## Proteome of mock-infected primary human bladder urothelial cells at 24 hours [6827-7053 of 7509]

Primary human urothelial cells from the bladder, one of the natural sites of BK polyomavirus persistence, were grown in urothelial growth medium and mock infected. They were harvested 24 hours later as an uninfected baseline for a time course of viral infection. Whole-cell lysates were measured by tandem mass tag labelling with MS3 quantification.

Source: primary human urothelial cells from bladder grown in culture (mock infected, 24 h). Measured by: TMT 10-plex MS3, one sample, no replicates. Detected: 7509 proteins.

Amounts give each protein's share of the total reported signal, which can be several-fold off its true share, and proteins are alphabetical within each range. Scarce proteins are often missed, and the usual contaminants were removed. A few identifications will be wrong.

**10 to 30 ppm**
ATP-binding cassette sub-family D member 1 (ABCD1) [P33897]; Monoacylglycerol lipase ABHD2 (ABHD2) [P08910]; Adenylate cyclase type 3 (ADCY3) [O60266]; Adhesion G protein-coupled receptor E2 (ADGRE2) [M0R0K5]; RAC-gamma serine/threonine-protein kinase (AKT3) [Q9Y243]; Protein angel homolog 2 (ANGEL2) [Q5VTE6]; AP-1 complex subunit sigma-3 (AP1S3) [Q96PC3]; Aprataxin and PNK-like factor (APLF) [Q8IW19]; ADP-ribosylation factor-like protein 13B (ARL13B) [Q3SXY8]; Aspartate beta-hydroxylase domain-containing protein 2 (ASPHD2) [Q6ICH7]; Alpha-tubulin N-acetyltransferase 1 (ATAT1) [Q5SQI0]; Cyclic AMP-dependent transcription factor ATF-6 beta (ATF6B) [Q99941]; Autophagy-related protein 101 (ATG101) [Q9BSB4]; Cysteine protease ATG4C (ATG4C) [Q96DT6]; Phospholipid-transporting ATPase IA (ATP8A1) [Q9Y2Q0]; Protein BANP (BANP) [Q8N9N5]; BBSome complex member BBS4 (BBS4) [Q96RK4]; BCL-6 corepressor (BCOR) [Q6W2J9]; Basic helix-loop-helix ARNT-like protein 2 (BMAL2) [Q8WYA1]; BLOC-1-related complex subunit 7 (BORCS7) [Q96B45]; Transcription factor IIIB 90 kDa subunit (BRF1) [Q92994]; Breast cancer metastasis-suppressor 1-like protein (BRMS1L) [Q5PSV4]; Butyrophilin subfamily 3 member A3 (BTN3A3) [O00478].
UPF0235 protein C15orf40 (C15orf40) [Q8WUR7]; Uncharacterized protein C6orf47 (C6orf47) [O95873]; Chromobox protein homolog 2 (CBX2) [Q14781]; E3 SUMO-protein ligase CBX4 (CBX4) [O00257]; Coiled-coil domain-containing protein 127 (CCDC127) [Q96BQ5]; G1/S-specific cyclin-D1 (CCND1) [P24385]; Ubiquitin-conjugating enzyme E2 R1 (CDC34) [P49427]; CDC42 small effector protein 1 (CDC42SE1) [Q9NRR8]; Cadherin-16 (CDH16) [O75309]; Cyclin-dependent kinase 2-associated protein 2 (CDK2AP2) [O75956]; Cyclin-dependent kinase inhibitor 1B (CDKN1B) [E7ES52]; Centrosomal protein of 63 kDa (CEP63) [Q96MT8]; Cyclin-dependent kinases regulatory subunit 1 (CKS1B) [P61024]; Cytochrome c oxidase assembly factor 3 homolog, mitochondrial (COA3) [Q9Y2R0]; COMM domain-containing protein 8 (COMMD8) [Q9NX08]; Coenzyme Q-binding protein COQ10 homolog B, mitochondrial (COQ10B) [Q9H8M1]; Atypical kinase COQ8A, mitochondrial (COQ8A) [Q8NI60]; Casein kinase I isoform gamma-3 (CSNK1G3) [Q9Y6M4]; CTD small phosphatase-like protein (CTDSPL) [O15194]; Cathepsin S (CTSS) [P25774]; Cortactin-binding protein 2 (CTTNBP2) [Q8WZ74]; Cytochrome b-245 light chain (CYBA) [P13498]; Death-associated protein kinase 2 (DAPK2) [Q9UIK4].
Protein artemis (DCLRE1C) [Q96SD1]; DET1- and DDB1-associated protein 1 (DDA1) [Q9BW61]; Triacylglycerol hydrolase DDHD2 (DDHD2) [O94830]; Diacylglycerol kinase theta (DGKQ) [P52824]; Polyprenol dehydrogenase (DHRSX) [Q8N5I4]; Delta-like protein 1 (DLL1) [O00548]; UDP-N-acetylglucosamine--dolichyl-phosphate N-acetylglucosaminephosphotransferase (DPAGT1) [Q9H3H5]; Denticleless protein homolog (DTL) [Q9NZJ0]; Dual specificity protein phosphatase 14 (DUSP14) [O95147]; Transcription factor E2F4 (E2F4) [Q16254]; EEF1A lysine methyltransferase 1 (EEF1AKMT1) [Q8WVE0]; Early growth response protein 1 (EGR1) [P18146]; ER membrane protein complex subunit 6 (EMC6) [Q9BV81]; Echinoderm microtubule-associated protein-like 1 (EML1) [O00423]; Ectonucleoside triphosphate diphosphohydrolase 4 (ENTPD4) [Q9Y227]; DNA excision repair protein ERCC-8 (ERCC8) [Q13216]; Glutamate-rich protein 5 (ERICH5) [Q6P6B1]; N-acetyltransferase ESCO1 (ESCO1) [Q5FWF5]; Protein FAM133B (FAM133B) [Q5BKY9]; Protein FAM171A1 (FAM171A1) [Q5VUB5]; Protein FAM3A (FAM3A) [P98173]; Protocadherin Fat 3 (FAT3) [Q8TDW7]; Fermitin family homolog 3 (FERMT3) [Q86UX7].
Protein FMC1 homolog (FMC1) [Q96HJ9]; Follistatin (FST) [P19883]; GDP-fucose protein O-fucosyltransferase 4 (FUT11) [Q495W5]; Frizzled-1 (FZD1) [Q9UP38]; Polypeptide N-acetylgalactosaminyltransferase 13 (GALNT13) [Q8IUC8]; Guanidinoacetate N-methyltransferase (GAMT) [Q14353]; Glycerophosphodiester phosphodiesterase 1 (GDE1) [Q9NZC3]; Gametogenetin-binding protein 2 (GGNBP2) [Q9H3C7]; Beta-galactosidase-1-like protein (GLB1L) [Q6UWU2]; Geminin (GMNN) [O75496]; G patch domain-containing protein 2 (GPATCH2) [Q9NW75]; G protein-regulated inducer of neurite outgrowth 3 (GPRIN3) [Q6ZVF9]; Genetic suppressor element 1 (GSE1) [Q14687]; 5-taurinomethyluridine-[tRNA] synthase subunit GTPB3, mitochondrial (GTPBP3) [Q969Y2]; Histone H3.2 (H3C15) [Q71DI3]; HCLS1-associated protein X-1 (HAX1) [O00165]; Histone deacetylase 8 (HDAC8) [Q9BY41]; Holliday junction recognition protein (HJURP) [Q8NCD3]; BLOC-3 complex member HPS1 (HPS1) [Q92902]; Interferon gamma receptor 1 (IFNGR1) [P15260]; Intraflagellar transport protein 46 homolog (IFT46) [Q9NQC8]; Intraflagellar transport protein 57 homolog (IFT57) [Q9NWB7]; Inhibitor of growth protein 1 (ING1) [Q9UK53].
Integrin beta-1-binding protein 1 (ITGB1BP1) [O14713]; Inositol-trisphosphate 3-kinase A (ITPKA) [P23677]; BTB/POZ domain-containing protein KCTD14 (KCTD14) [Q9BQ13]; Uncharacterized protein KIAA0232 (KIAA0232) [Q92628]; Kit ligand (KITLG) [P21583]; Kelch-like protein 22 (KLHL22) [Q53GT1]; Kallikrein-6 (KLK6) [Q92876]; Histone-lysine N-methyltransferase 2B (KMT2B) [Q9UMN6]; Histone-lysine N-methyltransferase KMT5B (KMT5B) [Q4FZB7]; Trans-3-hydroxy-L-proline dehydratase (L3HYPDH) [Q96EM0]; Laminin subunit beta-2 (LAMB2) [P55268]; Ligand-dependent corepressor (LCOR) [Q96JN0]; Leukocyte receptor cluster member 9 (LENG9) [Q96B70]; Hormone-sensitive lipase (LIPE) [Q05469]; Serine/threonine-protein kinase LMTK2 (LMTK2) [Q8IWU2]; Phosphatidate phosphatase LPIN2 (LPIN2) [Q92539]; Low-density lipoprotein receptor-related protein 11 (LRP11) [Q86VZ4]; Protein LSM14 homolog B (LSM14B) [Q9BX40]; LYR motif-containing protein 4 (LYRM4) [F5H189]; Mannosyl-oligosaccharide 1,2-alpha-mannosidase IA (MAN1A1) [P33908]; Glycoprotein endo-alpha-1,2-mannosidase (MANEA) [Q5SRI9]; Dual specificity mitogen-activated protein kinase kinase 6 (MAP2K6) [P52564]; Methyl-CpG-binding domain protein 3 (MBD3) [O95983].
Mesoderm induction early response protein 2 (MIER2) [Q8N344]; Mirror-image polydactyly gene 1 protein (MIPOL1) [Q8TD10]; Mis18-binding protein 1 (MIS18BP1) [Q6P0N0]; Uncharacterized protein MISP3 (MISP3) [Q96FF7]; MIT domain-containing protein 1 (MITD1) [Q8WV92]; E3 ubiquitin-protein ligase makorin-1 (MKRN1) [Q9UHC7]; Protein AF-10 (MLLT10) [P55197]; Target of rapamycin complex subunit LST8 (MLST8) [Q9BVC4]; Ras-related protein M-Ras (MRAS) [O14807]; Microtubule cross-linking factor 3 (MTCL3) [Q5TF21]; Metal-response element-binding transcription factor 2 (MTF2) [Q9Y483]; Mitochondrial fission regulator 2 (MTFR2) [Q6P444]; Mitotic-spindle organizing protein 1 (MZT1) [Q08AG7]; Probable N-acetyltransferase 14 (NAT14) [Q8WUY8]; Neuron navigator 2 (NAV2) [Q8IVL1]; Complex I intermediate-associated protein 30, mitochondrial (NDUFAF1) [Q9Y375]; NADH dehydrogenase (ubiquinone) complex I, assembly factor 6 (NDUFAF6) [Q330K2]; Neogenin (NEO1) [Q92859]; Nocturnin (NOCT) [Q9UK39]; Neural proliferation differentiation and control protein 1 (NPDC1) [Q5SPY9]; Nurim (NRM) [H0Y6T6]; Numb-like protein (NUMBL) [Q9Y6R0]; Palmdelphin (PALMD) [Q9NP74].
Paired box protein Pax-8 (PAX8) [Q06710]; Polycomb group RING finger protein 6 (PCGF6) [Q9BYE7]; Protein-L-isoaspartate O-methyltransferase domain-containing protein 1 (PCMTD1) [Q96MG8]; Retinal rod rhodopsin-sensitive cGMP 3',5'-cyclic phosphodiesterase subunit delta (PDE6D) [O43924]; Phosphatase and actin regulator 2 (PHACTR2) [O75167]; Histone lysine demethylase PHF8 (PHF8) [Q9UPP1]; Pleckstrin homology-like domain family A member 2 (PHLDA2) [Q53GA4]; Cytosolic phospholipase A2 zeta (PLA2G4F) [Q68DD2]; 1-phosphatidylinositol 4,5-bisphosphate phosphodiesterase eta-1 (PLCH1) [Q4KWH8]; Xaa-Arg dipeptidase (PM20D2) [Q8IYS1]; Paraneoplastic antigen Ma1 (PNMA1) [Q8ND90]; Serine/threonine-protein phosphatase 2A catalytic subunit beta isoform (PPP2CB) [P62714]; Presenilin-1 (PSEN1) [P49768]; Coiled-coil domain-containing protein R3HCC1L (R3HCC1L) [Q7Z5L2]; Ras-related protein Rab-28 (RAB28) [P51157]; Cell cycle checkpoint protein RAD17 (RAD17) [O75943]; DNA repair protein RAD51 homolog 4 (RAD51D) [O75771]; Retinoic acid receptor alpha (RARA) [A8MUP8]; Ras association domain-containing protein 3 (RASSF3) [Q86WH2]; Retinol dehydrogenase 10 (RDH10) [Q8IZV5]; Refilin-B (RFLNB) [Q8N5W9]; Regulator of G-protein signaling 19 (RGS19) [P49795]; Inactive rhomboid protein 1 (RHBDF1) [Q96CC6].
Guanine nucleotide exchange factor subunit RIC1 (RIC1) [Q4ADV7]; Ribosomal oxygenase 1 (RIOX1) [Q9H6W3]; Ribosomal oxygenase 2 (RIOX2) [Q8IUF8]; RecQ-mediated genome instability protein 1 (RMI1) [Q9H9A7]; Ribonuclease H2 subunit B (RNASEH2B) [Q5TBB1]; Ribonuclease H2 subunit C (RNASEH2C) [E9PN81]; E3 ubiquitin-protein ligase RNF126 (RNF126) [Q9BV68]; RING finger protein 141 (RNF141) [Q8WVD5]; E3 ubiquitin-protein ligase RNF185 (RNF185) [Q96GF1]; E3 ubiquitin-protein ligase RNF34 (RNF34) [H7BYJ1]; GTP-binding protein RAD (RRAD) [P55042]; Probable ribosome biogenesis protein RLP24 (RSL24D1) [Q9UHA3]; Sodium channel and clathrin linker 1 (SCLT1) [Q96NL6]; Protein sel-1 homolog 3 (SEL1L3) [Q68CR1]; Sentrin-specific protease 8 (SENP8) [Q96LD8]; Seizure 6-like protein 2 (SEZ6L2) [Q6UXD5]; Phosphatidylcholine:ceramide cholinephosphotransferase 2 (SGMS2) [Q8NHU3]; Ski oncogene (SKI) [P12755]; Solute carrier organic anion transporter family member 4A1 (SLCO4A1) [Q96BD0]; Clathrin coat assembly protein AP180 (SNAP91) [O60641]; snRNA-activating protein complex subunit 1 (SNAPC1) [Q16533]; Ankyrin repeat domain-containing protein SOWAHB (SOWAHB) [A6NEL2]; Protein SREK1IP1 (SREK1IP1) [Q8N9Q2].
Translocon-associated protein subunit gamma (SSR3) [Q9UNL2]; Suppressor of tumorigenicity 7 protein (ST7) [Q9NRC1]; StAR-related lipid transfer protein 3 (STARD3) [J3QLM1]; Steryl-sulfatase (STS) [P08842]; Sulfotransferase 2B1 (SULT2B1) [O00204]; Formylglycine-generating enzyme (SUMF1) [Q8NBK3]; Transcription factor SPT20 homolog (SUPT20H) [Q8NEM7]; Pre-mRNA-splicing factor SYF2 (SYF2) [O95926]; Transcription initiation factor TFIID subunit 10 (TAF10) [Q12962]; TATA box-binding protein-associated factor RNA polymerase I subunit B (TAF1B) [Q53T94]; Transcription initiation factor TFIID subunit 5 (TAF5) [Q15542]; Transport and Golgi organization protein 2 homolog (TANGO2) [Q6ICL3]; 3'-5' RNA nuclease TATDN2 (TATDN2) [Q93075]; Transcription factor 12 (TCF12) [Q99081]; Transcription factor AP-2-beta (TFAP2B) [Q92481]; Rho guanine nucleotide exchange factor TIAM1 (TIAM1) [Q13009]; Mitochondrial import inner membrane translocase subunit Tim22 (TIMM22) [Q9Y584]; Mitochondrial import inner membrane translocase subunit Tim29 (TIMM29) [Q9BSF4]; Tolloid-like protein 1 (TLL1) [E9PD25]; Transmembrane protein 115 (TMEM115) [Q12893]; Transmembrane protein 135 (TMEM135) [Q86UB9]; Transmembrane protein 160 (TMEM160) [Q9NX00]; Transmembrane protein 59 (TMEM59) [Q9BXS4].
Transmembrane and ubiquitin-like domain-containing protein 1 (TMUB1) [Q9BVT8]; Tensin-2 (TNS2) [Q63HR2]; Protein Tob2 (TOB2) [Q14106]; Tubulin polymerization-promoting protein (TPPP) [O94811]; Trafficking protein particle complex subunit 1 (TRAPPC1) [Q9Y5R8]; Breast cancer anti-estrogen resistance 2 (TRERF1) [Q05GC8]; TSC22 domain family protein 4 (TSC22D4) [Q9Y3Q8]; Tetratricopeptide repeat protein 7A (TTC7A) [Q9ULT0]; Tetratricopeptide repeat protein 8 (TTC8) [Q8TAM2]; UL16-binding protein 3 (ULBP3) [Q9BZM4]; Uracil-DNA glycosylase (UNG) [P13051]; Ubiquitin carboxyl-terminal hydrolase 12 (USP12) [O75317]; Ubiquitin carboxyl-terminal hydrolase 38 (USP38) [Q8NB14]; Ubiquitin carboxyl-terminal hydrolase 53 (USP53) [Q70EK8]; Vacuole membrane protein 1 (VMP1) [Q96GC9]; Vacuolar protein sorting-associated protein 28 homolog (VPS28) [Q9UK41]; Telomerase Cajal body protein 1 (WRAP53) [Q9BUR4]; Zinc finger and BTB domain-containing protein 9 (ZBTB9) [Q96C00]; Palmitoyltransferase ZDHHC17 (ZDHHC17) [Q8IUH5]; Zinc finger protein 516 (ZNF516) [Q92618].